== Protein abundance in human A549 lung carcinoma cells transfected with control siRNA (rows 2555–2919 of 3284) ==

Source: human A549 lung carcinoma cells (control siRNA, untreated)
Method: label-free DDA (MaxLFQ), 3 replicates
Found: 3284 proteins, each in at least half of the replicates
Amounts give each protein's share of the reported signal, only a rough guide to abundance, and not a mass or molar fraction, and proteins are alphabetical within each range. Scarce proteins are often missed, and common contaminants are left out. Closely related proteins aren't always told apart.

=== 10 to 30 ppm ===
AACS – Acetoacetyl-CoA synthetase [Q86V21]
AAR2 – Protein AAR2 homolog [Q9Y312]
AATF – Protein AATF [Q9NY61]
ACP2 – Lysosomal acid phosphatase [P11117]
ADNP – Activity-dependent neuroprotector homeobox protein [Q9H2P0]
ADO – 2-aminoethanethiol dioxygenase [Q96SZ5]
AGRN – Agrin [O00468]
AIDA – Axin interactor, dorsalization-associated protein [Q96BJ3]
AKT2 – RAC-beta serine/threonine-protein kinase [P31751]
ALDH5A1 – Succinate-semialdehyde dehydrogenase, mitochondrial [P51649]
ANKLE2 – Ankyrin repeat and LEM domain-containing protein 2 [Q86XL3]
ANPEP – Aminopeptidase N [P15144]
ANTXR1 – Anthrax toxin receptor 1 [Q9H6X2]
AP3M1 – AP-3 complex subunit mu-1 [Q9Y2T2]
ARFGEF1 – Brefeldin A-inhibited guanine nucleotide-exchange protein 1 [Q9Y6D6]
ARHGAP12 – Rho GTPase-activating protein 12 [Q8IWW6]
ARHGAP17 – Rho GTPase-activating protein 17 [Q68EM7]
ASNS – Asparagine synthetase [glutamine-hydrolyzing] [P08243]
ATP13A1 – Endoplasmic reticulum transmembrane helix translocase [Q9HD20]
ATP6V0A1 – V-type proton ATPase 116 kDa subunit a 1 [Q93050]
ATP6V1D – V-type proton ATPase subunit D [Q9Y5K8]
ATRX – Transcriptional regulator ATRX [P46100]
B4GALT4 – Beta-1,4-galactosyltransferase 4 [O60513]
BDH2 – Dehydrogenase/reductase SDR family member 6 [Q9BUT1]
BICC1 – Protein bicaudal C homolog 1 [Q9H694]
BPHL – Serine hydrolase BPHL [Q86WA6]
BRCC3 – Lys-63-specific deubiquitinase BRCC36 [P46736]
C8orf33 – UPF0488 protein C8orf33 [Q9H7E9]
C9orf78 – Splicing factor C9orf78 [Q9NZ63]
CASK – Peripheral plasma membrane protein CASK [O14936]
CAVIN2 – Caveolae-associated protein 2 [O95810]
CBFB – Core-binding factor subunit beta [Q13951]
CCDC12 – Coiled-coil domain-containing protein 12 [Q8WUD4]
CCDC22 – Coiled-coil domain-containing protein 22 [O60826]
CCDC43 – Coiled-coil domain-containing protein 43 [Q96MW1]
CCS – Copper chaperone for superoxide dismutase [O14618]
CD9 – CD9 antigen [P21926]
CDC42EP4 – Cdc42 effector protein 4 [Q9H3Q1]
CDC73 – Parafibromin [Q6P1J9]
CDK11B – Cyclin-dependent kinase 11B [P21127]
CDK2 – Cyclin-dependent kinase 2 [P24941]
CDK4 – Cyclin-dependent kinase 4 [P11802]
CFAP298 – Cilia- and flagella-associated protein 298 [P57076]
CHAMP1 – Chromosome alignment-maintaining phosphoprotein 1 [Q96JM3]
CHRAC1 – Chromatin accessibility complex protein 1 [Q9NRG0]
CLASP1 – CLIP-associating protein 1 [Q7Z460]
CLPB – Mitochondrial disaggregase [Q9H078]
CLU – Clusterin [P10909]
COA7 – Cytochrome c oxidase assembly factor 7 [Q96BR5]
COIL – Coilin [P38432]
COMMD5 – COMM domain-containing protein 5 [Q9GZQ3]
COMMD6 – COMM domain-containing protein 6 [Q7Z4G1]
COPS7A – COP9 signalosome complex subunit 7a [Q9UBW8]
COQ8B – Atypical kinase COQ8B, mitochondrial [Q96D53]
CPOX – Oxygen-dependent coproporphyrinogen-III oxidase, mitochondrial [P36551]
CSNK1A1 – Casein kinase I isoform alpha [P48729]
CSNK1D – Casein kinase I isoform delta [P48730]
CTPS2 – CTP synthase 2 [Q9NRF8]
CTR9 – RNA polymerase-associated protein CTR9 homolog [Q6PD62]
CTSZ – Cathepsin Z [Q9UBR2]
CUL3 – Cullin-3 [Q13618]
CUL4A – Cullin-4A [Q13619]
CUTA – Protein CutA [O60888]
CYP51A1 – Lanosterol 14-alpha demethylase [Q16850]
DCUN1D5 – DCN1-like protein 5 [Q9BTE7]
DDX19B – ATP-dependent RNA helicase DDX19B [Q9UMR2]
DDX54 – ATP-dependent RNA helicase DDX54 [Q8TDD1]
DERA – Deoxyribose-phosphate aldolase [Q9Y315]
DHRS4 – Dehydrogenase/reductase SDR family member 4 [Q9BTZ2]
DHX29 – ATP-dependent RNA helicase DHX29 [Q7Z478]
DHX37 – Probable ATP-dependent RNA helicase DHX37 [Q8IY37]
DHX38 – Pre-mRNA-splicing factor ATP-dependent RNA helicase PRP16 [Q92620]
DIP2B – Disco-interacting protein 2 homolog B [Q9P265]
DLGAP4 – Disks large-associated protein 4 [Q9Y2H0]
DNAJB4 – DnaJ homolog subfamily B member 4 [Q9UDY4]
DNAJC11 – DnaJ homolog subfamily C member 11 [Q9NVH1]
DNAJC3 – DnaJ homolog subfamily C member 3 [Q13217]
DNTTIP2 – Deoxynucleotidyltransferase terminal-interacting protein 2 [Q5QJE6]
DPF2 – Zinc finger protein ubi-d4 [Q92785]
DRAP1 – Dr1-associated corepressor [Q14919]
DUSP12 – Dual specificity protein phosphatase 12 [Q9UNI6]
ECE1 – Endothelin-converting enzyme 1 [P42892]
ECHDC1 – Ethylmalonyl-CoA decarboxylase [Q9NTX5]
EDC3 – Enhancer of mRNA-decapping protein 3 [Q96F86]
EGLN1 – Egl nine homolog 1 [Q9GZT9]
EHBP1 – EH domain-binding protein 1 [Q8NDI1]
EIF4E2 – Eukaryotic translation initiation factor 4E type 2 [O60573]
ELP3 – Elongator complex protein 3 [Q9H9T3]
EMC10 – ER membrane protein complex subunit 10 [Q5UCC4]
ERCC6L – DNA excision repair protein ERCC-6-like [Q2NKX8]
ERVK3-1 – Endogenous retrovirus group K3 member 1 [B3KNS4]
EXOC7 – Exocyst complex component 7 [Q9UPT5]
EXOSC5 – Exosome complex component RRP46 [Q9NQT4]
FAM98B – Protein FAM98B [Q52LJ0]
FHIP2A – FHF complex subunit HOOK interacting protein 2A [Q5W0V3]
FIP1L1 – Pre-mRNA 3'-end-processing factor FIP1 [Q6UN15]
FNDC3A – Fibronectin type-III domain-containing protein 3A [Q9Y2H6]
FNDC3B – Fibronectin type III domain-containing protein 3B [Q53EP0]
FNTB – Protein farnesyltransferase subunit beta [P49356]
FOXK1 – Forkhead box protein K1 [P85037]
FTO – Alpha-ketoglutarate-dependent dioxygenase FTO [Q9C0B1]
GALM – Galactose mutarotase [Q96C23]
GAMT – Guanidinoacetate N-methyltransferase [Q14353]
GAPVD1 – GTPase-activating protein and VPS9 domain-containing protein 1 [Q14C86]
GBF1 – Golgi-specific brefeldin A-resistance guanine nucleotide exchange factor 1 [Q92538]
GHITM – Growth hormone-inducible transmembrane protein [Q9H3K2]
GLB1 – Beta-galactosidase [P16278]
GLIPR2 – Golgi-associated plant pathogenesis-related protein 1 [Q9H4G4]
GMPPA – Mannose-1-phosphate guanylyltransferase regulatory subunit alpha [Q96IJ6]
GNA11 – Guanine nucleotide-binding protein subunit alpha-11 [P29992]
GOLGA2 – Golgin subfamily A member 2 [Q08379]
GOPC – Golgi-associated PDZ and coiled-coil motif-containing protein [Q9HD26]
GPHN – Gephyrin [Q9NQX3]
GPKOW – G-patch domain and KOW motifs-containing protein [Q92917]
GPN1 – GPN-loop GTPase 1 [Q9HCN4]
GTF2B – Transcription initiation factor IIB [Q00403]
GTF2E2 – Transcription initiation factor IIE subunit beta [P29084]
GTF2F2 – General transcription factor IIF subunit 2 [P13984]
H3C1 – Histone H3.1 [P68431]
HARS2 – Histidine--tRNA ligase, mitochondrial [P49590]
HDDC3 – Guanosine-3',5'-bis(diphosphate) 3'-pyrophosphohydrolase MESH1 [Q8N4P3]
HECTD1 – E3 ubiquitin-protein ligase HECTD1 [Q9ULT8]
HELLS – Lymphoid-specific helicase [Q9NRZ9]
HEXA – Beta-hexosaminidase subunit alpha [P06865]
HIF1AN – Hypoxia-inducible factor 1-alpha inhibitor [Q9NWT6]
HIP1 – Huntingtin-interacting protein 1 [O00291]
HLA-B – HLA class I histocompatibility antigen, B alpha chain [P01889]
HLA-C – HLA class I histocompatibility antigen, C alpha chain [P10321]
HMBS – Porphobilinogen deaminase [P08397]
HS2ST1 – Heparan sulfate 2-O-sulfotransferase 1 [Q7LGA3]
HSPA1L – Heat shock 70 kDa protein 1-like [P34931]
HTRA2 – Serine protease HTRA2, mitochondrial [O43464]
IER3IP1 – Immediate early response 3-interacting protein 1 [Q9Y5U9]
IFT27 – Intraflagellar transport protein 27 homolog [Q9BW83]
IK – Protein Red [Q13123]
IKBKG – NF-kappa-B essential modulator [Q9Y6K9]
IMP3 – U3 small nucleolar ribonucleoprotein protein IMP3 [Q9NV31]
INTS14 – Integrator complex subunit 14 [Q96SY0]
INTS3 – Integrator complex subunit 3 [Q68E01]
IRF3 – Interferon regulatory factor 3 [Q14653]
ISOC1 – Isochorismatase domain-containing protein 1 [Q96CN7]
ITGA6 – Integrin alpha-6 [P23229]
JTB – Protein JTB [O76095]
KIF21A – Kinesin-like protein KIF21A [Q7Z4S6]
KLC2 – Kinesin light chain 2 [Q9H0B6]
L2HGDH – L-2-hydroxyglutarate dehydrogenase, mitochondrial [Q9H9P8]
LAMA5 – Laminin subunit alpha-5 [O15230]
LAMC1 – Laminin subunit gamma-1 [P11047]
LAS1L – Ribosomal biogenesis protein LAS1L [Q9Y4W2]
LEO1 – RNA polymerase-associated protein LEO1 [Q8WVC0]
LGALS3BP – Galectin-3-binding protein [Q08380]
LIMCH1 – LIM and calponin homology domains-containing protein 1 [Q9UPQ0]
LLPH – Protein LLP homolog [Q9BRT6]
LNPK – Endoplasmic reticulum junction formation protein lunapark [Q9C0E8]
LPCAT1 – Lysophosphatidylcholine acyltransferase 1 [Q8NF37]
LRP1 – Prolow-density lipoprotein receptor-related protein 1 [Q07954]
LRRC40 – Leucine-rich repeat-containing protein 40 [Q9H9A6]
LUZP1 – Leucine zipper protein 1 [Q86V48]
MAP1S – Microtubule-associated protein 1S [Q66K74]
MAP2K6 – Dual specificity mitogen-activated protein kinase kinase 6 [P52564]
MAP7D1 – MAP7 domain-containing protein 1 [Q3KQU3]
MAPK3 – Mitogen-activated protein kinase 3 [P27361]
MARCHF5 – E3 ubiquitin-protein ligase MARCHF5 [Q9NX47]
MED4 – Mediator of RNA polymerase II transcription subunit 4 [Q9NPJ6]
METTL13 – eEF1A lysine and N-terminal methyltransferase [Q8N6R0]
MFSD10 – Major facilitator superfamily domain-containing protein 10 [Q14728]
MGLL – Monoglyceride lipase [Q99685]
MIA3 – Transport and Golgi organization protein 1 homolog [Q5JRA6]
MIS18BP1 – Mis18-binding protein 1 [Q6P0N0]
MKRN2 – E3 ubiquitin-protein ligase makorin-2 [Q9H000]
MLF2 – Myeloid leukemia factor 2 [Q15773]
MPG – DNA-3-methyladenine glycosylase [P29372]
MRI1 – Methylthioribose-1-phosphate isomerase [Q9BV20]
MRPL13 – Large ribosomal subunit protein uL13m [Q9BYD1]
MRPL18 – Large ribosomal subunit protein uL18m [Q9H0U6]
MRPL21 – Large ribosomal subunit protein bL21m [Q7Z2W9]
MRPL23 – Large ribosomal subunit protein uL23m [Q16540]
MRPL40 – Large ribosomal subunit protein mL40 [Q9NQ50]
MRPL41 – Large ribosomal subunit protein mL41 [Q8IXM3]
MRPL55 – Large ribosomal subunit protein mL55 [Q7Z7F7]
MRPL9 – Large ribosomal subunit protein bL9m [Q9BYD2]
MRPS11 – Small ribosomal subunit protein uS11m [P82912]
MRPS14 – Small ribosomal subunit protein uS14m [O60783]
MRPS18A – Large ribosomal subunit protein mL66 [Q9NVS2]
MRPS2 – Small ribosomal subunit protein uS2m [Q9Y399]
MRPS25 – Small ribosomal subunit protein mS25 [P82663]
MT-ND1 – NADH-ubiquinone oxidoreductase chain 1 [P03886]
MTA1 – Metastasis-associated protein MTA1 [Q13330]
MYEF2 – Myelin expression factor 2 [Q9P2K5]
MYO18A – Unconventional myosin-XVIIIa [Q92614]
NAA20 – N-alpha-acetyltransferase 20 [P61599]
NCOA5 – Nuclear receptor coactivator 5 [Q9HCD5]
NCSTN – Nicastrin [Q92542]
NDUFA11 – NADH dehydrogenase [ubiquinone] 1 alpha subcomplex subunit 11 [Q86Y39]
NDUFA3 – NADH dehydrogenase [ubiquinone] 1 alpha subcomplex subunit 3 [O95167]
NDUFB11 – NADH dehydrogenase [ubiquinone] 1 beta subcomplex subunit 11, mitochondrial [Q9NX14]
NDUFB5 – NADH dehydrogenase [ubiquinone] 1 beta subcomplex subunit 5, mitochondrial [O43674]
NEDD4 – E3 ubiquitin-protein ligase NEDD4 [P46934]
NEK9 – Serine/threonine-protein kinase Nek9 [Q8TD19]
NIT1 – Deaminated glutathione amidase [Q86X76]
NKRF – NF-kappa-B-repressing factor [O15226]
NLE1 – Notchless protein homolog 1 [Q9NVX2]
NMD3 – 60S ribosomal export protein NMD3 [Q96D46]
NOC4L – Nucleolar complex protein 4 homolog [Q9BVI4]
NOL11 – Nucleolar protein 11 [Q9H8H0]
NOL7 – U3 small nucleolar RNA-associated protein NOL7 [Q9UMY1]
NOP10 – H/ACA ribonucleoprotein complex subunit 3 [Q9NPE3]
NQO2 – Ribosyldihydronicotinamide dehydrogenase [quinone] [P16083]
NR3C1 – Glucocorticoid receptor [P04150]
NT5C3A – Cytosolic 5'-nucleotidase 3A [Q9H0P0]
NT5DC1 – 5'-nucleotidase domain-containing protein 1 [Q5TFE4]
NT5E – 5'-nucleotidase [P21589]
NUP188 – Nucleoporin NUP188 [Q5SRE5]
NUP50 – Nuclear pore complex protein Nup50 [Q9UKX7]
NXF1 – Nuclear RNA export factor 1 [Q9UBU9]
NXN – Nucleoredoxin [Q6DKJ4]
NXT2 – NTF2-related export protein 2 [Q9NPJ8]
ODR4 – Protein odr-4 homolog [Q5SWX8]
OGFR – Opioid growth factor receptor [Q9NZT2]
P3H1 – Prolyl 3-hydroxylase 1 [Q32P28]
PACS1 – Phosphofurin acidic cluster sorting protein 1 [Q6VY07]
PARN – Poly(A)-specific ribonuclease PARN [O95453]
PDCD10 – Programmed cell death protein 10 [Q9BUL8]
PDCD4 – Programmed cell death protein 4 [Q53EL6]
PDCL – Phosducin-like protein [Q13371]
PDHX – Pyruvate dehydrogenase protein X component, mitochondrial [O00330]
PDRG1 – p53 and DNA damage-regulated protein 1 [Q9NUG6]
PDS5B – Sister chromatid cohesion protein PDS5 homolog B [Q9NTI5]
PEF1 – Peflin [Q9UBV8]
PHAX – Phosphorylated adapter RNA export protein [Q9H814]
PIGK – GPI-anchor transamidase [Q92643]
PIGS – GPI-anchor transamidase component PIGS [Q96S52]
PIGT – GPI-anchor transamidase component PIGT [Q969N2]
PIP4K2B – Phosphatidylinositol 5-phosphate 4-kinase type-2 beta [P78356]
PLXNB2 – Plexin-B2 [O15031]
POLD3 – DNA polymerase delta subunit 3 [Q15054]
POLDIP3 – Polymerase delta-interacting protein 3 [Q9BY77]
POLR1A – DNA-directed RNA polymerase I subunit RPA1 [O95602]
POLR2A – DNA-directed RNA polymerase II subunit RPB1 [P24928]
POTEF – POTE ankyrin domain family member F [A5A3E0]
PPFIBP1 – Liprin-beta-1 [Q86W92]
PPHLN1 – Periphilin-1 [Q8NEY8]
PPIC – Peptidyl-prolyl cis-trans isomerase C [P45877]
PPP1R10 – Serine/threonine-protein phosphatase 1 regulatory subunit 10 [Q96QC0]
PPP1R8 – Nuclear inhibitor of protein phosphatase 1 [Q12972]
PPP2CB – Serine/threonine-protein phosphatase 2A catalytic subunit beta isoform [P62714]
PPP2R5E – Serine/threonine-protein phosphatase 2A 56 kDa regulatory subunit epsilon isoform [Q16537]
PPP4C – Serine/threonine-protein phosphatase 4 catalytic subunit [P60510]
PPP4R2 – Serine/threonine-protein phosphatase 4 regulatory subunit 2 [Q9NY27]
PPP4R3A – Serine/threonine-protein phosphatase 4 regulatory subunit 3A [Q6IN85]
PRCC – Proline-rich protein PRCC [Q92733]
PSME4 – Proteasome activator complex subunit 4 [Q14997]
PTDSS2 – Phosphatidylserine synthase 2 [Q9BVG9]
PTPN1 – Tyrosine-protein phosphatase non-receptor type 1 [P18031]
PTPRF – Receptor-type tyrosine-protein phosphatase F [P10586]
PUM1 – Pumilio homolog 1 [Q14671]
QNG1 – Queuosine 5'-phosphate N-glycosylase/hydrolase [Q5T6V5]
QTRT2 – Queuine tRNA-ribosyltransferase accessory subunit 2 [Q9H974]
RAB19 – Ras-related protein Rab-19 [A4D1S5]
RAB27B – Ras-related protein Rab-27B [O00194]
RAB3GAP2 – Rab3 GTPase-activating protein non-catalytic subunit [Q9H2M9]
RAB9A – Ras-related protein Rab-9A [P51151]
RABGGTB – Geranylgeranyl transferase type-2 subunit beta [P53611]
RAP2C – Ras-related protein Rap-2c [Q9Y3L5]
RBM17 – Splicing factor 45 [Q96I25]
RBM22 – Pre-mRNA-splicing factor RBM22 [Q9NW64]
RBM28 – RNA-binding protein 28 [Q9NW13]
RBMS1 – RNA-binding motif, single-stranded-interacting protein 1 [P29558]
RETSAT – All-trans-retinol 13,14-reductase [Q6NUM9]
RFC2 – Replication factor C subunit 2 [P35250]
RHOF – Rho-related GTP-binding protein RhoF [Q9HBH0]
RIMOC1 – RAB7A-interacting MON1-CCZ1 complex subunit 1 [A6NDU8]
RING1 – E3 ubiquitin-protein ligase RING1 [Q06587]
RNASEH2A – Ribonuclease H2 subunit A [O75792]
RNF126 – E3 ubiquitin-protein ligase RNF126 [Q9BV68]
RNF13 – E3 ubiquitin-protein ligase RNF13 [O43567]
RNF40 – E3 ubiquitin-protein ligase BRE1B [O75150]
RPF1 – Ribosome production factor 1 [Q9H9Y2]
RPF2 – Ribosome production factor 2 homolog [Q9H7B2]
RPP30 – Ribonuclease P protein subunit p30 [P78346]
RPRD1A – Regulation of nuclear pre-mRNA domain-containing protein 1A [Q96P16]
RPS4Y1 – Small ribosomal subunit protein eS4, Y isoform 1 [P22090]
RRM2B – Ribonucleoside-diphosphate reductase subunit M2 B [Q7LG56]
RTCA – RNA 3'-terminal phosphate cyclase [O00442]
RTF2 – Replication termination factor 2 [Q9BY42]
RWDD1 – RWD domain-containing protein 1 [Q9H446]
S100A3 – Protein S100-A3 [P33764]
SAAL1 – Protein SAAL1 [Q96ER3]
SCAF4 – SR-related and CTD-associated factor 4 [O95104]
SENP3 – Sentrin-specific protease 3 [Q9H4L4]
SERINC1 – Serine incorporator 1 [Q9NRX5]
SETD3 – Actin-histidine N-methyltransferase [Q86TU7]
SETD7 – Histone-lysine N-methyltransferase SETD7 [Q8WTS6]
SIPA1L3 – Signal-induced proliferation-associated 1-like protein 3 [O60292]
SLC27A4 – Long-chain fatty acid transport protein 4 [Q6P1M0]
SLC35B2 – Adenosine 3'-phospho 5'-phosphosulfate transporter 1 [Q8TB61]
SLC4A1AP – Kanadaptin [Q9BWU0]
SMARCE1 – SWI/SNF-related matrix-associated actin-dependent regulator of chromatin subfamily E member 1 [Q969G3]
SMCHD1 – Structural maintenance of chromosomes flexible hinge domain-containing protein 1 [A6NHR9]
SNTB2 – Beta-2-syntrophin [Q13425]
SNX17 – Sorting nexin-17 [Q15036]
SNX27 – Sorting nexin-27 [Q96L92]
SPART – Spartin [Q8N0X7]
SPATS2 – Spermatogenesis-associated serine-rich protein 2 [Q86XZ4]
SPCS3 – Signal peptidase complex subunit 3 [P61009]
SPNS1 – Protein spinster homolog 1 [Q9H2V7]
SQLE – Squalene monooxygenase [Q14534]
SRA1 – Steroid receptor RNA activator 1 [Q9HD15]
STAG2 – Cohesin subunit SA-2 [Q8N3U4]
STAU2 – Double-stranded RNA-binding protein Staufen homolog 2 [Q9NUL3]
STK26 – Serine/threonine-protein kinase 26 [Q9P289]
STRN3 – Striatin-3 [Q13033]
STX12 – Syntaxin-12 [Q86Y82]
STX6 – Syntaxin-6 [O43752]
STXBP3 – Syntaxin-binding protein 3 [O00186]
TBC1D5 – TBC1 domain family member 5 [Q92609]
TCF25 – Ribosome quality control complex subunit TCF25 [Q9BQ70]
TERF2IP – Telomeric repeat-binding factor 2-interacting protein 1 [Q9NYB0]
TFB2M – Dimethyladenosine transferase 2, mitochondrial [Q9H5Q4]
TGFBI – Transforming growth factor-beta-induced protein ig-h3 [Q15582]
THEM6 – Protein THEM6 [Q8WUY1]
THOC5 – THO complex subunit 5 [Q13769]
THOC6 – THO complex subunit 6 [Q86W42]
TMEM165 – Putative divalent cation/proton antiporter TMEM165 [Q9HC07]
TMEM167A – Protein kish-A [Q8TBQ9]
TMEM263 – Transmembrane protein 263 [Q8WUH6]
TMEM30A – Cell cycle control protein 50A [Q9NV96]
TMUB1 – Transmembrane and ubiquitin-like domain-containing protein 1 [Q9BVT8]
TMX2 – Thioredoxin-related transmembrane protein 2 [Q9Y320]
TOM1 – Target of Myb1 membrane trafficking protein [O60784]
TOM1L1 – TOM1-like protein 1 [O75674]
TOR1A – Torsin-1A [O14656]
TP53RK – EKC/KEOPS complex subunit TP53RK [Q96S44]
TRIP12 – E3 ubiquitin-protein ligase TRIP12 [Q14669]
TRIP13 – Pachytene checkpoint protein 2 homolog [Q15645]
TRIP6 – Thyroid receptor-interacting protein 6 [Q15654]
TSG101 – Tumor susceptibility gene 101 protein [Q99816]
TSSC4 – U5 small nuclear ribonucleoprotein TSSC4 [Q9Y5U2]
UBA5 – Ubiquitin-like modifier-activating enzyme 5 [Q9GZZ9]
UBAP2 – Ubiquitin-associated protein 2 [Q5T6F2]
UBE2G2 – Ubiquitin-conjugating enzyme E2 G2 [P60604]
UBL4A – Ubiquitin-like protein 4A [P11441]
UBLCP1 – Ubiquitin-like domain-containing CTD phosphatase 1 [Q8WVY7]
UBQLN4 – Ubiquilin-4 [Q9NRR5]
UBXN4 – UBX domain-containing protein 4 [Q92575]
UHRF1 – E3 ubiquitin-protein ligase UHRF1 [Q96T88]
UNC93B1 – Protein unc-93 homolog B1 [Q9H1C4]
UQCC3 – Ubiquinol-cytochrome-c reductase complex assembly factor 3 [Q6UW78]
USP15 – Ubiquitin carboxyl-terminal hydrolase 15 [Q9Y4E8]
USP47 – Ubiquitin carboxyl-terminal hydrolase 47 [Q96K76]
UTP3 – Something about silencing protein 10 [Q9NQZ2]
UTP6 – U3 small nucleolar RNA-associated protein 6 homolog [Q9NYH9]
UTRN – Utrophin [P46939]
VAC14 – Protein VAC14 homolog [Q08AM6]
VPS13C – Intermembrane lipid transfer protein VPS13C [Q709C8]
VPS45 – Vacuolar protein sorting-associated protein 45 [Q9NRW7]
VTI1B – Vesicle transport through interaction with t-SNAREs homolog 1B [Q9UEU0]
WASF2 – Actin-binding protein WASF2 [Q9Y6W5]
WASH3P – Putative WAS protein family homolog 3 [C4AMC7]
WDHD1 – WD repeat and HMG-box DNA-binding protein 1 [O75717]
XPO5 – Exportin-5 [Q9HAV4]
YME1L1 – ATP-dependent zinc metalloprotease YME1L1 [Q96TA2]
YY1 – Transcriptional repressor protein YY1 [P25490]
ZNF281 – Zinc finger protein 281 [Q9Y2X9]
ZNF638 – Zinc finger protein 638 [Q14966]